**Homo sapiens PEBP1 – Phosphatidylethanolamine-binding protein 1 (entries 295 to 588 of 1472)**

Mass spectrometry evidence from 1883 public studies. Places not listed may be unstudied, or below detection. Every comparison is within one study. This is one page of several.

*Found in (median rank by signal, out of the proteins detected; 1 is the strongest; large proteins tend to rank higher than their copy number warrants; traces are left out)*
  colon: #150 of 3500 (10 studies, middle half 110 to 220)
  RPMI-8226 cells: #170 of 4900 (3 studies, 44 to 240)
  KARPAS-45 cells: #140 of 3400 (1 study)
  SiHa cells (Homo sapiens with Human papillomavirus type 16): #160 of 3900 (1 study)
  meningioma: #81 of 1100 (3 studies, 73 to 150)
  pancreatic tumor: #180 of 5100 (4 studies, 140 to 300)
  LS174T cells: #170 of 4700 (2 studies, 160 to 190)
  lung adenocarcinoma cells: #190 of 5600 (3 studies, 110 to 850)
  LOUCY cells: #150 of 3600 (1 study)
  liver perfusate: #33 of 170 (1 study)
  mature monocyte-derived dendritic cells (Homo sapiens with human herpesvirus 1): #160 of 3800 (1 study)
  glioblastoma stem cells: #150 of 3400 (1 study)
  OECM-1 cells: #210 of 6700 (1 study)
  HEK293 Flp-In cells: #240 of 8400 (1 study)
  iPSC-derived myoblasts: #190 of 5700 (1 study)
  A549-ACE2 cells (Homo sapiens with Severe acute respiratory syndrome coronavirus 2): #190 of 5700 (3 studies, 120 to 1200)
  head and neck squamous cell carcinoma tumor: #250 of 9200 (1 study)
  iPSC-derived astrocytes (Homo sapiens with JC polyomavirus): #220 of 7600 (1 study)
  Jurkat cells: #180 of 5000 (20 studies, middle half 140 to 330)
  colon submucosa/wall: #140 of 3000 (1 study)
  ES-2 cells: #180 of 4800 (1 study)
  HEK293 cells: #190 of 5300 (54 studies, middle half 140 to 280)
  olfactory neuroepithelial cells: #140 of 2900 (1 study)
  limbal epithelial stem cells: #170 of 4100 (1 study)
  DLD-1 cells: #160 of 3800 (9 studies, middle half 150 to 200)
  UPMM2 cells: #140 of 3000 (1 study)
  2102Ep cells: #150 of 3200 (1 study)
  pheochromocytoma cells: #160 of 3600 (1 study)
  neuroblastoma cells: #100 of 1600 (3 studies, 100 to 440)
  muscle-tendon tissue: #140 of 3000 (1 study)
  brown adipocytes: #150 of 3100 (1 study)
  Huh7 cells: #210 of 6500 (14 studies, middle half 120 to 480)
  bronchoalveolar lavage fluid: #120 of 1900 (4 studies, 70 to 1100)
  aortic valve: #160 of 3800 (1 study)
  myoblasts (Homo sapiens with Zika virus): #150 of 3300 (1 study)
  striatum: #77 of 840 (1 study)
  dermal fibroblasts: #200 of 5300 (10 studies, middle half 160 to 440)
  SH-SY5Y cells: #220 of 7100 (16 studies, middle half 150 to 320)
  SK-MEL-147 cells: #240 of 8000 (1 study)
  CCRF-CEM cells: #160 of 3600 (1 study)
  SUM159PT cells: #200 of 5500 (5 studies, 170 to 1300)
  OCI-AML3 cells: #180 of 4300 (3 studies, 100 to 280)
  HPB-ALL cells: #150 of 3200 (1 study)
  SQ20B cells: #150 of 3200 (1 study)
  PEER cells: #160 of 3400 (1 study)
  ventricular zone: #140 of 2600 (1 study)
  PC-3 cells: #210 of 5800 (10 studies, middle half 140 to 340)
  A549 cells (Homo sapiens with Influenza A virus): #240 of 7100 (4 studies, 220 to 2300)
  Caco-2 cells: #190 of 4500 (7 studies, 74 to 1800)
  CD4+ T cells: #150 of 2700 (5 studies, 87 to 2000)
  KGN cells: #180 of 4100 (3 studies, 170 to 290)
  upper respiratory tract swabs (Homo sapiens with Severe acute respiratory syndrome coronavirus 2): #98 of 1200 (1 study)
  MEL202 R625G-DEG cells: #250 of 7900 (1 study)
  K562 cells: #220 of 5900 (23 studies, middle half 170 to 310)
  A431/CCKBR cells: #170 of 3500 (1 study)
  WaGa cells (Homo sapiens with Merkel cell polyomavirus): #180 of 4200 (1 study)
  A549-ACE2 cells: #210 of 5700 (3 studies, 130 to 1300)
  glomeruli: #80 of 790 (5 studies, 44 to 140)
  tubulointerstitium: #100 of 1300 (1 study)
  breast: #140 of 2300 (6 studies, 91 to 310)
  CD8+ T cells: #140 of 2400 (4 studies, 31 to 240)
  HL-60 cells: #190 of 4600 (6 studies, 100 to 320)
  MKL-1 cells (Homo sapiens with Merkel cell polyomavirus): #180 of 3900 (1 study)
  diffuse intrinsic pontine glioma cells: #150 of 2600 (1 study)
  synovial membrane: #240 of 7000 (1 study)
  MKN cells: #140 of 2200 (1 study)
  OCI-AML5 cells: #220 of 5900 (1 study)
  PLB-985 cells: #220 of 5900 (1 study)
  ocular surface: #120 of 1600 (1 study)
  subplate: #84 of 830 (1 study)
  liver spheroids: #180 of 3700 (2 studies)
  bone marrow mesenchymal progenitor cells: #170 of 3500 (1 study)
  bronchial epithelial cells (Homo sapiens with Severe acute respiratory syndrome-related coronavirus): #220 of 5400 (1 study)
  NB1 cells: #270 of 8300 (2 studies, 84 to 450)
  cardiac fibroblasts: #170 of 3200 (2 studies, 130 to 200)
  SNU-387 cells: #240 of 6300 (2 studies, 150 to 320)
  medial ganglionic eminence: #82 of 760 (1 study)
  SW620 cells: #210 of 5000 (6 studies, 150 to 460)
  H441 cells: #260 of 7600 (3 studies, 180 to 1600)
  ACHN cells: #180 of 3400 (1 study)
  kidney perfusate: #53 of 310 (1 study)
  SK-BR-3 cells: #220 of 5600 (3 studies, 160 to 1100)
  iPSC-derived podocytes: #180 of 3400 (1 study)
  HEK293T cells: #200 of 4500 (49 studies, middle half 120 to 320)
  bone marrow: #190 of 3800 (2 studies, 68 to 310)
  LP-1 cells: #280 of 8100 (1 study)
  RD cells: #270 of 7700 (2 studies, 140 to 400)
  A1847 cells: #200 of 4400 (1 study)
  SIG-M5 cells: #240 of 5800 (1 study)
  MDA-MB-468 cells: #230 of 5600 (5 studies, 160 to 750)
  iPSC-derived macrophages: #210 of 4500 (4 studies, 150 to 300)
  KURAMOCHI cells: #220 of 5100 (1 study)
  skeletal muscle interstitial fluid: #61 of 380 (1 study)
  right atrium: #230 of 5200 (2 studies, 120 to 340)
  monocyte-derived mature dendritic cells (Homo sapiens with Human alphaherpesvirus 1): #200 of 3900 (1 study)
  left atrial appendage: #150 of 2200 (1 study)
  ML-2 cells: #240 of 5800 (1 study)
  bone marrow plasma cells: #220 of 4900 (2 studies, 150 to 300)
  lateral ganglionic eminence: #88 of 770 (1 study)
  mature monocyte-derived dendritic cells (Homo sapiens with human herpesvirus 2): #200 of 3800 (1 study)
  gingiva: #120 of 1400 (1 study)
  HCT-15 cells: #240 of 5900 (2 studies, 85 to 400)
  cultured cancer cells: #290 of 8300 (1 study)
  bronchial epithelial cells (Homo sapiens with Severe acute respiratory syndrome coronavirus 2): #230 of 5400 (1 study)
  inner limiting membrane: #83 of 670 (1 study)
  enteroids: #260 of 6300 (1 study)
  A375R cells: #240 of 5600 (1 study)
  SK-MEL-28 cells: #270 of 7000 (2 studies, 180 to 360)
  OCI-AML2 cells: #230 of 5200 (2 studies, 160 to 310)
  AC16 cells: #260 of 6500 (2 studies, 140 to 380)
  SK-N-SH cells (Homo sapiens with Severe acute respiratory syndrome coronavirus 2): #220 of 4600 (1 study)
  meibomian gland carcinoma cells: #200 of 3800 (1 study)
  MOLM-13 cells: #230 of 4800 (4 studies, 51 to 280)
  iPSC-derived cardiomyocytes: #220 of 4600 (8 studies, middle half 170 to 280)
  dermal lymphatic endothelial cells: #220 of 4600 (1 study)
  monocyte-derived mature dendritic cells (Homo sapiens with Human alphaherpesvirus 2): #200 of 3900 (1 study)
  Huh7 cells (Homo sapiens with Dengue virus): #140 of 1800 (1 study)
  cerebellar white matter: #98 of 890 (1 study)
  visceral adipose tissue: #160 of 2300 (3 studies, 40 to 210)
  NUGC cells: #160 of 2200 (1 study)
  iPSC-derived astrocytes: #270 of 6800 (4 studies, 200 to 830)
  stem cell-derived islets: #230 of 4700 (1 study)
  LGG275 astrocytoma cells: #240 of 5300 (1 study)
  cortical organoids: #230 of 4800 (5 studies, 55 to 840)
  LPS141 cells: #270 of 6600 (1 study)
  H1944 cells: #170 of 2700 (1 study)
  colorectal tumor: #210 of 4000 (5 studies, 120 to 1000)
  bone marrow leukemic blasts: #160 of 2200 (1 study)
  iPSC-derived neural cells: #300 of 8300 (1 study)
  iPSC-derived neural stem cells (Homo sapiens with Dengue virus): #130 of 1500 (1 study)
  HT-29 cells: #280 of 7100 (6 studies, 170 to 2500)
  HFF-1 cells (Homo sapiens with Monkeypox virus): #190 of 3000 (1 study)
  SK-N-BE(2) cells (Homo sapiens with Human alphaherpesvirus 3): #250 of 5600 (1 study)
  MCF10A cells: #200 of 3400 (11 studies, middle half 160 to 330)
  ECRF24 cells: #200 of 3300 (1 study)
  RKO cells: #250 of 5200 (9 studies, middle half 150 to 340)
  U-937 cells: #240 of 4900 (7 studies, 120 to 640)
  differentiated SH-SY5Y cells: #120 of 1300 (1 study)
  nasal mucosa: #170 of 2400 (2 studies, 100 to 230)
  AML blasts: #260 of 5800 (2 studies, 230 to 290)
  endothelial colony forming cells: #310 of 8300 (1 study)
  brain microvascular endothelial cells: #240 of 4900 (5 studies, 190 to 410)
  PSN1 cells: #320 of 8900 (1 study)
  myoblasts: #180 of 2700 (2 studies, 150 to 210)
  myotubes: #180 of 2500 (3 studies, 170 to 1200)
  breast lobules: #100 of 900 (1 study)
  A549 cells (Homo sapiens with Severe acute respiratory syndrome coronavirus 2): #220 of 4100 (4 studies, 180 to 600)
  mesenchymal stem cells: #280 of 6300 (3 studies, 220 to 3200)
  proximal colon: #140 of 1600 (1 study)
  outer foreskin: #86 of 600 (1 study)
  ileal surface epithelium: #110 of 1100 (1 study)
  cartilage: #88 of 620 (1 study)
  WPMY-1 cells: #200 of 3100 (1 study)
  BT40 cells: #240 of 4600 (1 study)
  skin: #150 of 1800 (17 studies, middle half 97 to 170)
  MIA PaCa-2 cells: #250 of 5100 (13 studies, middle half 190 to 340)
  C1R cells: #170 of 2200 (1 study)
  hTERT RPE-1 cells: #300 of 7100 (3 studies, 130 to 550)
  granulosa cells: #220 of 4000 (4 studies, 150 to 370)
  GP2d cells: #280 of 6200 (1 study)
  N/TERT keratinocytes: #240 of 4700 (1 study)
  SKOV3-IP1 cells: #280 of 6300 (1 study)
  red blood cells: #79 of 480 (8 studies, middle half 62 to 90)
  HCT116 cells: #260 of 5100 (34 studies, middle half 200 to 370)
  SET-2 cells: #280 of 5900 (1 study)
  skin-derived mast cells: #230 of 4100 (1 study)
  lung tumor: #250 of 4700 (5 studies, 120 to 960)
  pancreatic cancer cell lines: #210 of 3500 (1 study)
  iPSC-derived neural stem cells: #140 of 1500 (1 study)
  lung endothelial cells: #340 of 8500 (1 study)
  LN-229 cells: #200 of 2900 (1 study)
  H9 embryonic stem cells: #250 of 4600 (1 study)
  A375 cells: #280 of 5600 (16 studies, middle half 220 to 460)
  iPSC-derived neural stem cells (Homo sapiens with Zika virus): #140 of 1500 (1 study)
  endometrial stromal cells: #130 of 1300 (1 study)
  liver endothelial cells: #340 of 8400 (1 study)
  colon organoids: #210 of 3300 (3 studies, 83 to 280)
  MD55A3 cells: #320 of 7700 (1 study)
  mature scar: #140 of 1400 (1 study)
  gastric cancer cell lines: #320 of 7500 (1 study)
  QH cells: #220 of 3500 (1 study)
  SiHa cells: #140 of 1400 (1 study)
  choroid plexus organoids: #300 of 6300 (1 study)
  NCI-H292 cells: #170 of 2000 (1 study)
  spinal cord: #110 of 820 (1 study)
  EA.hy926 cells: #330 of 7900 (2 studies, 190 to 470)
  HSB-2 cells: #220 of 3300 (1 study)
  U-87 MG cells: #270 of 5200 (4 studies, 140 to 1000)
  A431 cells: #300 of 6200 (4 studies, 82 to 680)
  skin fibroblasts: #240 of 3900 (10 studies, middle half 170 to 320)
  GAMG cells: #320 of 7000 (2 studies, 250 to 380)
  Huh7 cells (Homo sapiens with Severe acute respiratory syndrome coronavirus 2): #290 of 5900 (2 studies, 110 to 470)
  SW480 cells: #310 of 6500 (9 studies, middle half 290 to 540)
  Expi293F cells: #220 of 3400 (1 study)
  H1299 cells: #330 of 7300 (3 studies, 210 to 510)
  keratinocytes: #240 of 4100 (6 studies, 110 to 330)
  T47D cells: #250 of 4300 (8 studies, middle half 98 to 600)
  RPTEC/TERT1 cells: #220 of 3300 (2 studies, 200 to 240)
  UT-7 cells: #290 of 5900 (1 study)
  blood outgrowth endothelial cells: #350 of 8300 (1 study)
  BJ-5ta cells: #310 of 6400 (1 study)
  colorectal adenoma: #280 of 5200 (2 studies, 220 to 340)
  Mono-Mac-6 cells: #300 of 6000 (1 study)
  reticulocytes: #130 of 1200 (1 study)
  coronary artery: #120 of 880 (1 study)
  SK-N-SH cells (Homo sapiens with Japanese encephalitis virus): #220 of 3200 (1 study)
  LS1034 cells: #340 of 7900 (1 study)
  T24 cells: #260 of 4400 (4 studies, 140 to 410)
  Panc-1 cells: #290 of 5600 (8 studies, middle half 230 to 340)
  lung microvascular endothelial cells: #260 of 4600 (1 study)
  nasal secretions: #150 of 1400 (1 study)
  cholangiocytes: #340 of 7500 (1 study)
  skeletal muscle organoids: #120 of 920 (1 study)
  foreskin fibroblasts: #220 of 3000 (3 studies, 140 to 1300)
  honeycomb cyst airway: #230 of 3500 (1 study)
  vestibular schwannoma: #91 of 530 (1 study)
  spleen: #220 of 3200 (1 study)
  low-grade serous ovarian carcinoma cell lines: #290 of 5500 (1 study)
  testis: #250 of 3900 (2 studies, 38 to 450)
  JeKo-1 cells: #290 of 5500 (1 study)
  IMR-90 cells: #340 of 7500 (1 study)
  dorsal subventricular zone: #110 of 770 (1 study)
  PNT1A cells: #290 of 5300 (1 study)
  bone marrow stromal cells: #210 of 2800 (2 studies, 90 to 340)
  kidney endothelial cells: #370 of 8500 (1 study)
  peripheral nerve: #86 of 450 (1 study)
  AC16 cells (Homo sapiens with Severe acute respiratory syndrome coronavirus 2): #270 of 4400 (1 study)
  DU145 cells: #320 of 6200 (2 studies, 300 to 340)
  fibroblastic foci: #180 of 2000 (2 studies, 170 to 200)
  uterine fluid: #200 of 2400 (1 study)
  SCC61 cells: #240 of 3300 (1 study)
  triple-negative breast cancer cells: #200 of 2300 (1 study)
  SK-HEP-1 cells: #250 of 3600 (1 study)
  Tig120 fibroblasts: #240 of 3500 (1 study)
  CHLA-266 cells: #220 of 2700 (1 study)
  B cells: #220 of 2900 (3 studies, 40 to 650)
  carotid atherosclerotic plaque: #230 of 3000 (2 studies, 210 to 250)
  SK-N-SH cells (Homo sapiens with West Nile virus): #240 of 3200 (1 study)
  organotypic epidermis: #340 of 6700 (1 study)
  Ewing sarcoma xenograft tumors (Homo sapiens with Mus musculus): #310 of 5600 (1 study)
  intestinal epithelial cell monolayers: #310 of 5500 (1 study)
  brain endothelial cells: #390 of 8500 (1 study)
  pancreatic duct-like organoids: #300 of 5200 (2 studies, 100 to 500)
  293T cells: #310 of 5400 (2 studies, 110 to 500)
  iPSC-derived microglia: #290 of 4800 (4 studies, 43 to 680)
  breast tumor: #240 of 3200 (9 studies, middle half 130 to 430)
  UPMD2 cells: #240 of 3200 (1 study)
  oral squamous cell carcinoma tissue: #180 of 1700 (1 study)
  THP-1 cells: #280 of 4400 (19 studies, middle half 210 to 470)
  craniopharyngioma: #260 of 3600 (1 study)
  HEL cells: #320 of 5500 (1 study)
  H460 cells: #300 of 4800 (2 studies, 230 to 360)
  glomerulus: #180 of 1600 (6 studies, 99 to 290)
  NLF cells: #260 of 3600 (1 study)
  U1 cells (Homo sapiens with Human immunodeficiency virus 1): #350 of 6400 (1 study)
  MM6 cells: #330 of 5900 (1 study)
  metastatic tumor: #200 of 2100 (1 study)
  blood: #140 of 950 (3 studies, 78 to 150)
  UMRC-2 cells: #220 of 2400 (1 study)
  lymph node perfusate: #170 of 1500 (1 study)
  A549 cells: #350 of 6200 (32 studies, middle half 230 to 600)
  appendix: #200 of 2000 (1 study)
  bile duct: #230 of 2800 (2 studies, 86 to 380)
  SK-MEL-2 cells: #360 of 6600 (1 study)
  cytotrophoblast progenitor cells: #240 of 2900 (1 study)
  Panc 10.05 cells: #330 of 5500 (1 study)
  circulating osteoprogenitor cells: #240 of 2900 (1 study)
  SUP-T1 cells: #230 of 2700 (2 studies, 180 to 280)
  vertebra: #340 of 5700 (1 study)
  iPSC-derived neuronal cells: #390 of 7600 (1 study)
  temporal cortex: #310 of 4800 (2 studies, 200 to 420)
  LM2 cells: #390 of 7400 (1 study)
  inner foreskin: #110 of 580 (1 study)
  iPSC-derived endothelial cells: #370 of 6700 (1 study)
  tumor pericytes: #340 of 5600 (1 study)
  umbilical vein endothelial cells: #290 of 4100 (6 studies, 240 to 520)
  MDA-MB-231 cells: #290 of 4100 (38 studies, middle half 160 to 490)
  bone marrow reticulocytes: #190 of 1700 (1 study)
  MOLT-16 cells: #260 of 3400 (1 study)
  cardiac endothelial cells: #420 of 8400 (1 study)
  menstrual blood-derived mesenchymal stem cells: #160 of 1300 (1 study)
  distal colon: #180 of 1600 (1 study)
  SK-N-SH cells: #260 of 3300 (1 study)
  pelvis: #340 of 5400 (1 study)
  pancreatic stellate cells: #240 of 2600 (2 studies, 86 to 390)
  Caki-2 cells: #210 of 2100 (2 studies, 120 to 300)
  chorionic villus: #120 of 680 (1 study)
  PL45 cells: #230 of 2500 (1 study)
  HUVEC: #360 of 6000 (7 studies, 140 to 910)
  pancreatic stroma: #210 of 2000 (1 study)
  iris: #250 of 2800 (1 study)
  iPS cells: #270 of 3400 (5 studies, 88 to 370)
  mammary gland: #150 of 950 (1 study)
  HFF-1 cells: #320 of 4700 (4 studies, 72 to 540)